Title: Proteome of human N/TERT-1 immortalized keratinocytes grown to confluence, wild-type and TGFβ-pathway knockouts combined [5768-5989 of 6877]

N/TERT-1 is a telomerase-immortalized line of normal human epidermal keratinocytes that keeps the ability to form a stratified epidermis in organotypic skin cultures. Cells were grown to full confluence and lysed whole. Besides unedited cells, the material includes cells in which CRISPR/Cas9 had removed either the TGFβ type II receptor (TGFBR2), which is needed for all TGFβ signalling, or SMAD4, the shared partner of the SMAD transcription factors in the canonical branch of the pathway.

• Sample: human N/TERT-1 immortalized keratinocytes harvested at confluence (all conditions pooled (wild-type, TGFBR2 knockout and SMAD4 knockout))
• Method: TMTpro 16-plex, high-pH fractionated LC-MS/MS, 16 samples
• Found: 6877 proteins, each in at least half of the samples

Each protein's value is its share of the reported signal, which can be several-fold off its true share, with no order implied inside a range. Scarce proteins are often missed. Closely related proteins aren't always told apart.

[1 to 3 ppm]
• ABR Active breakpoint cluster region-related protein [Q12979]
• ADCY6 Adenylate cyclase type 6 [O43306]
• ADGRE2 Adhesion G protein-coupled receptor E2 [Q9UHX3]
• AKT1 RAC-alpha serine/threonine-protein kinase [P31749]
• ALDH16A1 Aldehyde dehydrogenase family 16 member A1 [Q8IZ83]
• AMOT Angiomotin [Q4VCS5]
• ANKH Mineralization regulator ANKH [Q9HCJ1]
• ANTKMT Adenine nucleotide translocase lysine N-methyltransferase [Q9BQD7]
• ARAP1 Arf-GAP with Rho-GAP domain, ANK repeat and PH domain-containing protein 1 [Q96P48]
• ARHGAP18 Rho GTPase-activating protein 18 [Q8N392]
• ARHGAP35 Rho GTPase-activating protein 35 [Q9NRY4]
• ARL6IP4 ADP-ribosylation factor-like protein 6-interacting protein 4 [Q66PJ3]
• ATF2 Cyclic AMP-dependent transcription factor ATF-2 [P15336]
• ATF6 Cyclic AMP-dependent transcription factor ATF-6 alpha [P18850]
• ATG7 Ubiquitin-like modifier-activating enzyme ATG7 [O95352]
• AUTS2 Autism susceptibility gene 2 protein [Q8WXX7]
• B4GALT2 Beta-1,4-galactosyltransferase 2 [O60909]
• B4GALT5 Beta-1,4-galactosyltransferase 5 [O43286]
• BACE2 Beta-secretase 2 [Q9Y5Z0]
• BLM RecQ-like DNA helicase BLM [P54132]
• BLVRA Biliverdin reductase A [P53004]
• BOLA2 BolA-like protein 2 [Q9H3K6]
• BRCA1 Breast cancer type 1 susceptibility protein [P38398]
• BUD23 18S rRNA (guanine-N(7))-methyltransferase [O43709]
• CACUL1 CDK2-associated and cullin domain-containing protein 1 [Q86Y37]
• CAMK2D Calcium/calmodulin-dependent protein kinase type II subunit delta [Q13557]
• CAPN5 Calpain-5 [O15484]
• CASP4 Caspase-4 [P49662]
• CASP8AP2 CASP8-associated protein 2 [Q9UKL3]
• CC2D1B Coiled-coil and C2 domain-containing protein 1B [Q5T0F9]
• CCDC59 Thyroid transcription factor 1-associated protein 26 [Q9P031]
• CCDC93 Coiled-coil domain-containing protein 93 [Q567U6]
• CCNA2 Cyclin-A2 [P20248]
• CCNQ Cyclin-Q [Q8N1B3]
• CD320 CD320 antigen [Q9NPF0]
• CDC42BPG Serine/threonine-protein kinase MRCK gamma [Q6DT37]
• CDR2L Cerebellar degeneration-related protein 2-like [Q86X02]
• CENPK Centromere protein K [Q9BS16]
• CEP135 Centrosomal protein of 135 kDa [Q66GS9]
• CEP41 Centrosomal protein of 41 kDa [Q9BYV8]
• CFH Complement factor H [P08603]
• CHMP4A Charged multivesicular body protein 4a [Q9BY43]
• CLYBL Citramalyl-CoA lyase, mitochondrial [Q8N0X4]
• COA8 Cytochrome c oxidase assembly factor 8 [Q96IL0]
• COG8 Conserved oligomeric Golgi complex subunit 8 [Q96MW5]
• CORO7 Coronin-7 [P57737]
• CUTC Copper homeostasis protein cutC homolog [Q9NTM9]
• CWC25 Pre-mRNA-splicing factor CWC25 homolog [Q9NXE8]
• CWF19L2 CWF19-like protein 2 [Q2TBE0]
• CYP4V2 Cytochrome P450 4V2 [Q6ZWL3]
• DCP1A mRNA-decapping enzyme 1A [Q9NPI6]
• DDI2 Protein DDI1 homolog 2 [Q5TDH0]
• DENND10 DENN domain-containing protein 10 [Q8TCE6]
• DGKE Diacylglycerol kinase epsilon [P52429]
• DGKZ Diacylglycerol kinase zeta [Q13574]
• DHRSX Polyprenol dehydrogenase [Q8N5I4]
• DLG2 Disks large homolog 2 [Q15700]
• DNPH1 5-hydroxymethyl-dUMP N-hydrolase [O43598]
• DOT1L Histone-lysine N-methyltransferase, H3 lysine-79 specific [Q8TEK3]
• DPY19L3 Protein C-mannosyl-transferase DPY19L3 [Q6ZPD9]
• DUOXA1 Dual oxidase maturation factor 1 [Q1HG43]
• EIF1AX Eukaryotic translation initiation factor 1A, X-chromosomal [P47813]
• EIF2B3 Translation initiation factor eIF2B subunit gamma [Q9NR50]
• EIF2B5 Translation initiation factor eIF2B subunit epsilon [Q13144]
• ELMO3 Engulfment and cell motility protein 3 [Q96BJ8]
• ENDOG Endonuclease G, mitochondrial [Q14249]
• EP300 Histone acetyltransferase p300 [Q09472]
• ERCC4 DNA repair endonuclease XPF [Q92889]
• ERICH5 Glutamate-rich protein 5 [Q6P6B1]
• FAM110A Protein FAM110A [Q9BQ89]
• FAM25G Protein FAM25G [B3EWG6]
• FAM32A Protein FAM32A [Q9Y421]
• FASTK Fas-activated serine/threonine kinase [Q14296]
• FBXO22 F-box only protein 22 [Q8NEZ5]
• FERMT2 Fermitin family homolog 2 [Q96AC1]
• FHOD3 FH1/FH2 domain-containing protein 3 [Q2V2M9]
• GALNT18 Polypeptide N-acetylgalactosaminyltransferase 18 [Q6P9A2]
• GATD1 Glutamine amidotransferase-like class 1 domain-containing protein 1 [Q8NB37]
• GBE1 1,4-alpha-glucan-branching enzyme [Q04446]
• GCFC2 Intron Large complex component GCFC2 [P16383]
• GLTP Glycolipid transfer protein [Q9NZD2]
• GMPPA Mannose-1-phosphate guanylyltransferase regulatory subunit alpha [Q96IJ6]
• GON4L GON-4-like protein [Q3T8J9]
• GPALPP1 GPALPP motifs-containing protein 1 [Q8IXQ4]
• GPAT3 Glycerol-3-phosphate acyltransferase 3 [Q53EU6]
• GRK2 Beta-adrenergic receptor kinase 1 [P25098]
• GRTP1 Growth hormone-regulated TBC protein 1 [Q5TC63]
• GSK3A Glycogen synthase kinase-3 alpha [P49840]
• HAT1 Histone acetyltransferase type B catalytic subunit [O14929]
• HCAR2 Hydroxycarboxylic acid receptor 2 [Q8TDS4]
• HEATR5B HEAT repeat-containing protein 5B [Q9P2D3]
• HEBP2 Heme-binding protein 2 [Q9Y5Z4]
• HOOK1 Protein Hook homolog 1 [Q9UJC3]
• HPGD 15-hydroxyprostaglandin dehydrogenase [NAD(+)] [P15428]
• HSPA14 Heat shock 70 kDa protein 14 [Q0VDF9]
• IDS Iduronate 2-sulfatase [P22304]
• IGBP1 Immunoglobulin-binding protein 1 [P78318]
• IL13RA1 Interleukin-13 receptor subunit alpha-1 [P78552]
• IL20RB Interleukin-20 receptor subunit beta [Q6UXL0]
• IL4R Interleukin-4 receptor subunit alpha [P24394]
• IMMP2L Mitochondrial inner membrane protease subunit 2 [Q96T52]
• IMUP Immortalization up-regulated protein [Q9GZP8]
• IQGAP3 Ras GTPase-activating-like protein IQGAP3 [Q86VI3]
• ITPRIPL2 Inositol 1,4,5-trisphosphate receptor-interacting protein-like 2 [Q3MIP1]
• KANSL3 KAT8 regulatory NSL complex subunit 3 [Q9P2N6]
• KDM2B Lysine-specific demethylase 2B [Q8NHM5]
• KRT34 Keratin, type I cuticular Ha4 [O76011]
• LARP1B La-related protein 1B [Q659C4]
• LCOR Ligand-dependent corepressor [Q96JN0]
• LHFPL2 LHFPL tetraspan subfamily member 2 protein [Q6ZUX7]
• LIPE Hormone-sensitive lipase [Q05469]
• LRSAM1 E3 ubiquitin-protein ligase LRSAM1 [Q6UWE0]
• LZTFL1 Leucine zipper transcription factor-like protein 1 [Q9NQ48]
• MANEA Glycoprotein endo-alpha-1,2-mannosidase [Q5SRI9]
• MAP1S Microtubule-associated protein 1S [Q66K74]
• MAP3K7 Mitogen-activated protein kinase kinase kinase 7 [O43318]
• MARCKSL1 MARCKS-related protein [P49006]
• MCOLN1 Mucolipin-1 [Q9GZU1]
• MEF2D Myocyte-specific enhancer factor 2D [Q14814]
• METTL13 eEF1A lysine and N-terminal methyltransferase [Q8N6R0]
• MFSD11 UNC93-like protein MFSD11 [O43934]
• MIGA2 Mitoguardin 2 [Q7L4E1]
• MKLN1 Muskelin [Q9UL63]
• MMP28 Matrix metalloproteinase-28 [Q9H239]
• MOSPD3 Motile sperm domain-containing protein 3 [O75425]
• MPPE1 Metallophosphoesterase 1 [Q53F39]
• MPV17L2 Mpv17-like protein 2 [Q567V2]
• MSL1 Male-specific lethal 1 homolog [Q68DK7]
• MTRFR Mitochondrial translation release factor in rescue [Q9H3J6]
• NACA4P Putative nascent polypeptide-associated complex subunit alpha-like protein [Q9BZK3]
• NEURL4 Neuralized-like protein 4 [Q96JN8]
• NTHL1 Endonuclease III-like protein 1 [P78549]
• NUDT1 Oxidized purine nucleoside triphosphate hydrolase [P36639]
• NUSAP1 Nucleolar and spindle-associated protein 1 [Q9BXS6]
• OSTF1 Osteoclast-stimulating factor 1 [Q92882]
• PAGR1 PAXIP1-associated glutamate-rich protein 1 [Q9BTK6]
• PCDH1 Protocadherin-1 [Q08174]
• PCDH7 Protocadherin-7 [O60245]
• PDP2 [Pyruvate dehydrogenase [acetyl-transferring]]-phosphatase 2, mitochondrial [Q9P2J9]
• PDXP Chronophin [Q96GD0]
• PERP p53 apoptosis effector related to PMP-22 [Q96FX8]
• PEX10 Peroxisome biogenesis factor 10 [O60683]
• PHF12 PHD finger protein 12 [Q96QT6]
• PIGC Phosphatidylinositol N-acetylglucosaminyltransferase subunit C [Q92535]
• PITPNC1 Cytoplasmic phosphatidylinositol transfer protein 1 [Q9UKF7]
• PLA2G12A Group XIIA secretory phospholipase A2 [Q9BZM1]
• POM121 Nuclear envelope pore membrane protein POM 121 [Q96HA1]
• POMGNT2 Protein O-linked-mannose beta-1,4-N-acetylglucosaminyltransferase 2 [Q8NAT1]
• POTEE POTE ankyrin domain family member E [Q6S8J3]
• PRELID1 PRELI domain-containing protein 1, mitochondrial [Q9Y255]
• PRKD2 Serine/threonine-protein kinase D2 [Q9BZL6]
• PRR14 Proline-rich protein 14 [Q9BWN1]
• PRSS12 Neurotrypsin [P56730]
• PSCA Prostate stem cell antigen [O43653]
• PSMG1 Proteasome assembly chaperone 1 [O95456]
• QTRT2 Queuine tRNA-ribosyltransferase accessory subunit 2 [Q9H974]
• RABL6 Rab-like protein 6 [Q3YEC7]
• RAF1 RAF proto-oncogene serine/threonine-protein kinase [P04049]
• RBAK RB-associated KRAB zinc finger protein [Q9NYW8]
• RHOB Rho-related GTP-binding protein RhoB [P62745]
• RNF6 E3 ubiquitin-protein ligase RNF6 [Q9Y252]
• RPIA Ribose-5-phosphate isomerase [P49247]
• RPUSD2 Pseudouridylate synthase RPUSD2 [Q8IZ73]
• RTN4R Reticulon-4 receptor [Q9BZR6]
• RWDD4 RWD domain-containing protein 4 [Q6NW29]
• SDCBP2 Syntenin-2 [Q9H190]
• SENP2 Sentrin-specific protease 2 [Q9HC62]
• SENP5 Sentrin-specific protease 5 [Q96HI0]
• SEPTIN4 Septin-4 [O43236]
• SHANK2 SH3 and multiple ankyrin repeat domains protein 2 [Q9UPX8]
• SHROOM3 Protein Shroom3 [Q8TF72]
• SLAIN2 SLAIN motif-containing protein 2 [Q9P270]
• SLC39A1 Zinc transporter ZIP1 [Q9NY26]
• SNX11 Sorting nexin-11 [Q9Y5W9]
• SOWAHC Ankyrin repeat domain-containing protein SOWAHC [Q53LP3]
• SPOP Speckle-type POZ protein [O43791]
• SPPL2B Signal peptide peptidase-like 2B [Q8TCT7]
• SRD5A3 Polyprenal reductase [Q9H8P0]
• SRGAP1 SLIT-ROBO Rho GTPase-activating protein 1 [Q7Z6B7]
• SRPX2 Sushi repeat-containing protein SRPX2 [O60687]
• SSH3 Protein phosphatase Slingshot homolog 3 [Q8TE77]
• SSU72 RNA polymerase II subunit A C-terminal domain phosphatase SSU72 [Q9NP77]
• STARD7 StAR-related lipid transfer protein 7, mitochondrial [Q9NQZ5]
• STK4 Serine/threonine-protein kinase 4 [Q13043]
• STXBP5 Syntaxin-binding protein 5 [Q5T5C0]
• SYT8 Synaptotagmin-8 [Q8NBV8]
• TAF11 Transcription initiation factor TFIID subunit 11 [Q15544]
• TARBP2 RISC-loading complex subunit TARBP2 [Q15633]
• TBCC Tubulin-specific chaperone C [Q15814]
• TBK1 Serine/threonine-protein kinase TBK1 [Q9UHD2]
• TDRD3 Tudor domain-containing protein 3 [Q9H7E2]
• THUMPD1 THUMP domain-containing protein 1 [Q9NXG2]
• TMC4 Voltage-gated chloride channel TMC4 [Q7Z404]
• TMEM135 Transmembrane protein 135 [Q86UB9]
• TMEM248 Transmembrane protein 248 [Q9NWD8]
• TMEM260 Protein O-mannosyl-transferase TMEM260 [Q9NX78]
• TMEM67 Meckelin [Q5HYA8]
• TNFAIP1 BTB/POZ domain-containing adapter for CUL3-mediated RhoA degradation protein 2 [Q13829]
• TNIP1 TNFAIP3-interacting protein 1 [Q15025]
• TOR2A Torsin-2A [Q5JU69]
• TP73 Tumor protein p73 [O15350]
• TRAPPC4 Trafficking protein particle complex subunit 4 [Q9Y296]
• TRIM59 Tripartite motif-containing protein 59 [Q8IWR1]
• TRMT61A tRNA (adenine(58)-N(1))-methyltransferase catalytic subunit TRMT61A [Q96FX7]
• TUBGCP2 Gamma-tubulin complex component 2 [Q9BSJ2]
• TUBGCP4 Gamma-tubulin complex component 4 [Q9UGJ1]
• TXLNG Gamma-taxilin [Q9NUQ3]
• UBE2H Ubiquitin-conjugating enzyme E2 H [P62256]
• UBE2R2 Ubiquitin-conjugating enzyme E2 R2 [Q712K3]
• UBL3 Ubiquitin-like protein 3 [O95164]
• UBXN7 UBX domain-containing protein 7 [O94888]
• USP30 Ubiquitin carboxyl-terminal hydrolase 30 [Q70CQ3]
• USP54 Ubiquitin carboxyl-terminal hydrolase 54 [Q70EL1]
• UTY Histone demethylase UTY [O14607]
• VPS35L VPS35 endosomal protein-sorting factor-like [Q7Z3J2]
• VPS8 Vacuolar protein sorting-associated protein 8 homolog [Q8N3P4]
• WASHC5 WASH complex subunit 5 [Q12768]
• WDR41 WD repeat-containing protein 41 [Q9HAD4]
• WNK1 Serine/threonine-protein kinase WNK1 [Q9H4A3]
• YJU2 Splicing factor YJU2 [Q9BW85]
• ZNF787 Zinc finger protein 787 [Q6DD87]
• ZNF808 Zinc finger protein 808 [Q8N4W9]